**Neurospora crassa NCU03731 – HAD superfamily hydrolase**

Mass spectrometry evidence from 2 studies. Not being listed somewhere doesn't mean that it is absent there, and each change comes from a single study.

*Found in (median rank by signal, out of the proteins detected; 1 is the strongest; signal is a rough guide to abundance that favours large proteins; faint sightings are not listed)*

cultured cells  #700 of 3600 (1 study)
mycelium  #720 of 3600 (1 study)
conidia  #910 of 3600 (1 study)